Serine/threonine-protein kinase/endoribonuclease IRE1 (Ern1) in Mus musculus

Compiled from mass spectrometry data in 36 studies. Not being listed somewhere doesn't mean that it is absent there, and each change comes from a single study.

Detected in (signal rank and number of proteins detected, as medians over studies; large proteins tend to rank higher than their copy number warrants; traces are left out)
- 1-cell embryo; rank 640 of 2500 (1 study)
- MII oocytes; rank 1200 of 5200 (3 studies, 900 to 2000)
- 2-cell embryo; rank 820 of 2200 (1 study)
- 4-cell embryo; rank 1100 of 3600 (2 studies, 680 to 1600)
- late 1-cell embryo; rank 1500 of 5200 (2 studies, 1100 to 1900)
- MIN6 cells; rank 2100 of 8300 (1 study)
- late 2-cell embryo; rank 1700 of 5200 (2 studies, 1300 to 2200)
- oocytes and preimplantation embryos; rank 1500 of 2600 (1 study)
- pancreatic islets; rank 2600 of 7200 (4 studies, 2200 to 3500)
- large intestine; rank 2700 of 7300 (1 study)
- hepatoma cells; rank 3000 of 8600 (1 study)
- Hepa 1-6 cells; rank 2500 of 6100 (2 studies)
- colon epithelial cells; rank 3600 of 7700 (1 study)
- intestinal epithelial cells; rank 3500 of 7300 (1 study)
- bone marrow inflammatory monocytes; rank 3700 of 6700 (1 study)
- hematopoietic progenitor cells; rank 4400 of 6600 (1 study)
- liver sinusoidal endothelial cells; rank 4300 of 6500 (1 study)
- hepatocytes; rank 4700 of 7700 (2 studies, 4100 to 5400)
- liver; rank 4700 of 7000 (5 studies, 3400 to 6000)
- spermatocytes; rank 4700 of 7000 (1 study)
- IMG microglial cells; rank 5100 of 7700 (2 studies, 5000 to 5100)

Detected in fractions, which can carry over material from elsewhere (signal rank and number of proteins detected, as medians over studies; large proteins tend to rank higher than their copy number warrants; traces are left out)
- bone marrow, membranes; rank 2200 of 8900 (1 study)

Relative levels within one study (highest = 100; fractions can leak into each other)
- late 1-cell embryo 100, MII oocytes 93, late 2-cell embryo 79, 4-cell embryo 66, down to blastocyst 9

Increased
- untreated culture for 12 h vs 0 h, in cultured early preimplantation embryos of mice: 1.7-fold (n=2)
- 24 h of epiblast-like cell induction vs untreated, in mouse embryonic stem cells (E14TG2a) differentiated towards epiblast-like cells: quantified only in 24 h (n=4)
- 48 h of epiblast-like cell induction vs untreated, in mouse embryonic stem cells (E14TG2a) differentiated towards epiblast-like cells: quantified only in 48 h (n=4)
- Elp3 knockout vs control, both with 50 nM rapamycin, in mouse EPP2 pancreatic cancer cells with doxycycline-induced Cas9: 1.6-fold (n=5)
- LPS (24 h) vs untreated, in wild type cells, in immortalized adult-derived mouse microglial (IMG) cells: 1.7-fold (n=3)
- LPS (24 h) vs untreated, in Kdm5b knockout cells, in immortalized adult-derived mouse microglial (IMG) cells: 1.7-fold (n=3)
- Slc33a1 knockout with empty vector vs Slc33a1 cDNA add-back, in Slc33a1 knockout KPK mouse lung cancer cells: 2.3-fold (n=3)
- advanced NASH (fibrotic) vs normal, in liver of mice: 4.5-fold (n=8)
- postnatal day 5 vs day 2, in oocytes isolated from mouse ovaries: 2.5-fold (n=6)
- early pachytene vs zygotene spermatocytes, in sorted male germ cells from mouse testis: 1.5-fold (n=3)
- IL-1β and IL-23 (psoriatic) vs IL-7 alone (homeostatic), in in vitro-expanded IL-17-producing γδ T cells from mouse lymph nodes: 1.6-fold (n=12)

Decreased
- 8-cell embryo vs 4-cell embryo, in mouse oocytes and preimplantation embryos: 2.1-fold (n=3)
- cycloheximide (12 h) vs untreated (12 h), in cultured early preimplantation embryos of mice: 1.8-fold (n=2)
- 6-AN/Cys@ZIF-8 (24 h) vs untreated, in mouse Hepa1-6 hepatoma cells: 1.6-fold (n=4)
- 4F mini-oocytes (day 21) vs in vivo fully grown oocytes, in oocyte-like cells (mini-oocytes) induced in culture from mouse embryonic stem cells vs fully grown oocytes collected from ovaries of mice: 4.6-fold (n=3)
- 8F mini-oocytes (day 21) vs in vivo fully grown oocytes, in oocyte-like cells (mini-oocytes) induced in culture from mouse embryonic stem cells vs fully grown oocytes collected from ovaries of mice: 4.7-fold (n=3)
- morula vs 8-cell embryo, in mouse oocytes and preimplantation embryos: 1.7-fold (n=3)